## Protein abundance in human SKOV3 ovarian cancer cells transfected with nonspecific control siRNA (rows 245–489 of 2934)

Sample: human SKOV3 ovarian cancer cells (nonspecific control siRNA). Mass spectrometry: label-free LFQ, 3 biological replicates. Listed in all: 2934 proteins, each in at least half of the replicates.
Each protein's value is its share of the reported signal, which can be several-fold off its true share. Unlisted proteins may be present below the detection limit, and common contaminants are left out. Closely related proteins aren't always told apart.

symbol,name,abundance (ppm)
CAPG,Macrophage-capping protein,720
TARS1,"Threonine--tRNA ligase 1, cytoplasmic",720
ACO2,"Aconitate hydratase, mitochondrial",720
DARS1,"Aspartate--tRNA ligase, cytoplasmic",720
BANF1,Barrier-to-autointegration factor,720
GLUD1/GLUD2,"Glutamate dehydrogenase 1, mitochondrial",720
HSPH1,Heat shock protein 105 kDa,720
DDX3X/DDX3Y,ATP-dependent RNA helicase DDX3X,710
RPS13,Small ribosomal subunit protein uS15,710
PCBP1,Poly(rC)-binding protein 1,710
RPLP1,Large ribosomal subunit protein P1,700
AHCY,Adenosylhomocysteinase,700
GCN1,Stalled ribosome sensor GCN1,700
TCEAL3,Transcription elongation factor A protein-like 3,700
HUWE1,E3 ubiquitin-protein ligase HUWE1,700
HDLBP,Vigilin,700
NIBAN2,Protein Niban 2,700
RPS3A,Small ribosomal subunit protein eS1,700
ACADVL,"Very long-chain specific acyl-CoA dehydrogenase, mitochondrial",690
CAPZB,F-actin-capping protein subunit beta,690
HYOU1,Hypoxia up-regulated protein 1,690
ETFA,"Electron transfer flavoprotein subunit alpha, mitochondrial",690
SERPINB1,Leukocyte elastase inhibitor,690
COPA,Coatomer subunit alpha,690
ACLY,ATP-citrate synthase,680
NONO,Non-POU domain-containing octamer-binding protein,680
KRT18,"Keratin, type I cytoskeletal 18",680
CTSB,Cathepsin B,670
ACAT1,"Acetyl-CoA acetyltransferase, mitochondrial",670
MAP4,Microtubule-associated protein 4,670
ANPEP,Aminopeptidase N,670
CAPN1,Calpain-1 catalytic subunit,670
ECHS1,"Enoyl-CoA hydratase, mitochondrial",670
NPEPPS,Puromycin-sensitive aminopeptidase,670
PLIN3,Perilipin-3,660
PSMB1,Proteasome subunit beta type-1,650
RPL27A,Large ribosomal subunit protein uL15,650
ILF2,Interleukin enhancer-binding factor 2,650
GOT2,"Aspartate aminotransferase, mitochondrial",640
PSMC5,26S proteasome regulatory subunit 8,640
RPLP0/RPLP0P6,Large ribosomal subunit protein uL10,640
LTA4H,Leukotriene A-4 hydrolase,640
EIF2S3/EIF2S3B,Eukaryotic translation initiation factor 2 subunit 3,640
PABPC1,Polyadenylate-binding protein 1,630
AP2B1,AP-2 complex subunit beta,630
HNRNPR,Heterogeneous nuclear ribonucleoprotein R,630
AGPS,"Alkyldihydroxyacetonephosphate synthase, peroxisomal",630
KHDRBS1,"KH domain-containing, RNA-binding, signal transduction-associated protein 1",620
PSMD1,26S proteasome non-ATPase regulatory subunit 1,620
SEPTIN2,Septin-2,620
PHB1,Prohibitin 1,620
MACROH2A1,Core histone macro-H2A.1,620
RPN1,Dolichyl-diphosphooligosaccharide--protein glycosyltransferase subunit 1,620
RPL22,Large ribosomal subunit protein eL22,610
RPS12,Small ribosomal subunit protein eS12,610
IARS1,"Isoleucine--tRNA ligase, cytoplasmic",610
EHD1,EH domain-containing protein 1,610
GSN,Gelsolin,610
ILF3,Interleukin enhancer-binding factor 3,610
ACTR3,Actin-related protein 3,610
RPL12,Large ribosomal subunit protein uL11,600
PIR,Pirin,600
PFKL,"ATP-dependent 6-phosphofructokinase, liver type",600
ADH5,Alcohol dehydrogenase class-3,600
BSG,Basigin,600
ATIC,Bifunctional purine biosynthesis protein ATIC,590
PSME1,Proteasome activator complex subunit 1,590
RAB7A,Ras-related protein Rab-7a,590
HNRNPH3,Heterogeneous nuclear ribonucleoprotein H3,590
NACA,Nascent polypeptide-associated complex subunit alpha,580
OLA1,Obg-like ATPase 1,580
G3BP2,Ras GTPase-activating protein-binding protein 2,570
ATP5PO,"ATP synthase peripheral stalk subunit OSCP, mitochondrial",570
RPS6,Small ribosomal subunit protein eS6,570
RPL11,Large ribosomal subunit protein uL5,570
RPL23,Large ribosomal subunit protein uL14,560
WDR1,WD repeat-containing protein 1,560
HSD17B4,Peroxisomal multifunctional enzyme type 2,560
TWF1,Twinfilin-1,550
CKAP5,Cytoskeleton-associated protein 5,550
CAPZA1,F-actin-capping protein subunit alpha-1,550
YBX1,Y-box-binding protein 1,550
COPB1,Coatomer subunit beta,540
RPL18,Large ribosomal subunit protein eL18,540
RAB6A,Ras-related protein Rab-6A,540
PRDX2,Peroxiredoxin-2,540
U2SURP,U2 snRNP-associated SURP motif-containing protein,540
RPL7A,Large ribosomal subunit protein eL8,540
PSMA7,Proteasome subunit alpha type-7,540
CCT7,T-complex protein 1 subunit eta,530
ASPH,Aspartyl/asparaginyl beta-hydroxylase,530
EPHX1,Epoxide hydrolase 1,530
PSMD13,26S proteasome non-ATPase regulatory subunit 13,530
RPS7,Small ribosomal subunit protein eS7,530
CAVIN1,Caveolae-associated protein 1,530
XPO1,Exportin-1,530
HSPE1,"10 kDa heat shock protein, mitochondrial",520
UBE2L3,Ubiquitin-conjugating enzyme E2 L3,520
USP14,Ubiquitin carboxyl-terminal hydrolase 14,520
EFHD2,EF-hand domain-containing protein D2,510
SERBP1,SERPINE1 mRNA-binding protein 1,510
TUBA1A/TUBA3E,Tubulin alpha-1A chain,510
TCP1,T-complex protein 1 subunit alpha,510
UBR4,E3 ubiquitin-protein ligase UBR4,510
AKR1B1,Aldo-keto reductase family 1 member B1,510
S100A10,Protein S100-A10,500
YWHAQ,14-3-3 protein theta,500
CTNNA1,Catenin alpha-1,500
SQOR,"Sulfide:quinone oxidoreductase, mitochondrial",500
HNRNPC/HNRNPCL4/HNRNPCL1/…,Heterogeneous nuclear ribonucleoproteins C1/C2,500
PSMC4,26S proteasome regulatory subunit 6B,500
ALDH7A1,Alpha-aminoadipic semialdehyde dehydrogenase,500
HNRNPF,Heterogeneous nuclear ribonucleoprotein F,500
FUBP3,Far upstream element-binding protein 3,500
DHX15,ATP-dependent RNA helicase DHX15,490
CNDP2,Cytosolic non-specific dipeptidase,490
IMMT,MICOS complex subunit MIC60,490
RHOC,Rho-related GTP-binding protein RhoC,490
RANBP1,Ran-specific GTPase-activating protein,490
RPL24,Large ribosomal subunit protein eL24,490
HK1,Hexokinase-1,490
LMAN1,Protein ERGIC-53,490
EIF3A,Eukaryotic translation initiation factor 3 subunit A,490
PPP1CB,Serine/threonine-protein phosphatase PP1-beta catalytic subunit,490
CS,"Citrate synthase, mitochondrial",490
SRSF7,Serine/arginine-rich splicing factor 7,490
SND1,Staphylococcal nuclease domain-containing protein 1,480
PSMC2,26S proteasome regulatory subunit 7,480
SH3BGRL3,SH3 domain-binding glutamic acid-rich-like protein 3,480
UBA6,Ubiquitin-like modifier-activating enzyme 6,480
SRSF1,Serine/arginine-rich splicing factor 1,480
PEX14,Peroxisomal membrane protein PEX14,480
ALDH18A1,Delta-1-pyrroline-5-carboxylate synthase,480
PSMC3,26S proteasome regulatory subunit 6A,480
ACTR2,Actin-related protein 2,470
TUBB6,Tubulin beta-6 chain,470
RPN2,Dolichyl-diphosphooligosaccharide--protein glycosyltransferase subunit 2,470
RCC1,Regulator of chromosome condensation,460
RPS27A/UBA52/UBB/…,Ubiquitin-ribosomal protein eS31 fusion protein,460
RPL27,Large ribosomal subunit protein eL27,460
HSD17B10,3-hydroxyacyl-CoA dehydrogenase type-2,460
LRRC59,Leucine-rich repeat-containing protein 59,460
ATL3,Atlastin-3,460
PPA1,Inorganic pyrophosphatase,460
NPLOC4,Nuclear protein localization protein 4 homolog,460
KARS1,Lysine--tRNA ligase,460
CAPN2,Calpain-2 catalytic subunit,460
FUS,RNA-binding protein FUS,460
NSFL1C,NSFL1 cofactor p47,450
RPL30,Large ribosomal subunit protein eL30,450
GNB1,Guanine nucleotide-binding protein G(I)/G(S)/G(T) subunit beta-1,450
EIF2S1,Eukaryotic translation initiation factor 2 subunit 1,450
EIF5B,Eukaryotic translation initiation factor 5B,450
PSMC6,26S proteasome regulatory subunit 10B,450
STAT1,Signal transducer and activator of transcription 1-alpha/beta,450
SF3B1,Splicing factor 3B subunit 1,450
NDUFS1,"NADH-ubiquinone oxidoreductase 75 kDa subunit, mitochondrial",450
KIF5B,Kinesin-1 heavy chain,450
RCN1,Reticulocalbin-1,440
RPS14,Small ribosomal subunit protein uS11,440
ANXA11,Annexin A11,440
EIF4G1,Eukaryotic translation initiation factor 4 gamma 1,440
DDB1,DNA damage-binding protein 1,440
SRP72,Signal recognition particle subunit SRP72,440
DDX1,ATP-dependent RNA helicase DDX1,430
SLC25A6,ADP/ATP translocase 3,430
THUMPD1,THUMP domain-containing protein 1,430
PTGES3,Prostaglandin E synthase 3,420
VDAC3,Non-selective voltage-gated ion channel VDAC3,420
LRRFIP1,Leucine-rich repeat flightless-interacting protein 1,420
AK2,"Adenylate kinase 2, mitochondrial",420
CLGN,Calmegin,420
NMT1,Glycylpeptide N-tetradecanoyltransferase 1,420
TUBA4A,Tubulin alpha-4A chain,420
RPS25,Small ribosomal subunit protein eS25,420
RAB14,Ras-related protein Rab-14,420
ANP32A,Acidic leucine-rich nuclear phosphoprotein 32 family member A,420
RAP1B/RAP1BL,Ras-related protein Rap-1b,420
RPL3,Large ribosomal subunit protein uL3,420
EIF4H,Eukaryotic translation initiation factor 4H,420
AK1,Adenylate kinase isoenzyme 1,420
TRAP1,"Heat shock protein 75 kDa, mitochondrial",410
PRPF8,Pre-mRNA-processing-splicing factor 8,410
PSMD3,26S proteasome non-ATPase regulatory subunit 3,410
FH,"Fumarate hydratase, mitochondrial",410
ELAVL1,ELAV-like protein 1,410
PYGL,"Glycogen phosphorylase, liver form",410
HADHB,"Trifunctional enzyme subunit beta, mitochondrial",410
TTLL12,Tubulin--tyrosine ligase-like protein 12,410
FSCN1,Fascin,410
ACIN1,Apoptotic chromatin condensation inducer in the nucleus,400
TMPO,"Lamina-associated polypeptide 2, isoform alpha",400
B2M,Beta-2-microglobulin,400
TXNDC5,Thioredoxin domain-containing protein 5,400
STAT3,Signal transducer and activator of transcription 3,400
HNRNPDL,Heterogeneous nuclear ribonucleoprotein D-like,400
ARHGAP1,Rho GTPase-activating protein 1,400
SUB1,Activated RNA polymerase II transcriptional coactivator p15,400
RPS9,Small ribosomal subunit protein uS4,400
PARP1,Poly [ADP-ribose] polymerase 1,390
ATP2A2,Sarcoplasmic/endoplasmic reticulum calcium ATPase 2,390
EIF4E,Eukaryotic translation initiation factor 4E,390
DDX6,Probable ATP-dependent RNA helicase DDX6,390
RPS19,Small ribosomal subunit protein eS19,390
LMNB1,Lamin-B1,390
SNRNP200,U5 small nuclear ribonucleoprotein 200 kDa helicase,390
LGALS3,Galectin-3,390
APRT,Adenine phosphoribosyltransferase,380
TPR,Nucleoprotein TPR,380
TPD52L2,Tumor protein D54,380
EFTUD2,116 kDa U5 small nuclear ribonucleoprotein component,380
HNRNPUL1,Heterogeneous nuclear ribonucleoprotein U-like protein 1,380
ITGA6,Integrin alpha-6,380
SCARB2,Lysosome membrane protein 2,380
RPL10,Large ribosomal subunit protein uL16,380
HINT1,Adenosine 5'-monophosphoramidase HINT1,380
ERP44,Endoplasmic reticulum resident protein 44,380
CAP1,Adenylyl cyclase-associated protein 1,380
SERPINB9,Serpin B9,380
RBM8A,RNA-binding protein 8A,380
FEN1,Flap endonuclease 1,380
EDC4,Enhancer of mRNA-decapping protein 4,370
PDHB,"Pyruvate dehydrogenase E1 component subunit beta, mitochondrial",370
MARS1,"Methionine--tRNA ligase, cytoplasmic",370
JUP,Junction plakoglobin,370
ANXA7,Annexin A7,370
SF3B3,Splicing factor 3B subunit 3,370
TPM3,Tropomyosin alpha-3 chain,360
TWF2,Twinfilin-2,360
GRHPR,Glyoxylate reductase/hydroxypyruvate reductase,360
RNH1,Ribonuclease inhibitor,360
S100A6,Protein S100-A6,360
EEA1,Early endosome antigen 1,360
RPL38,Large ribosomal subunit protein eL38,360
PSMA6,Proteasome subunit alpha type-6,360
RPS17,Small ribosomal subunit protein eS17,360
SLC25A5,ADP/ATP translocase 2,360
SNRPD1,Small nuclear ribonucleoprotein Sm D1,360
GARS1,Glycine--tRNA ligase,350
ESYT1,Extended synaptotagmin-1,350
CAT,Catalase,350
EIF2S2,Eukaryotic translation initiation factor 2 subunit 2,350
TPT1,Translationally-controlled tumor protein,350
PSMC1,26S proteasome regulatory subunit 4,350
EHD2,EH domain-containing protein 2,350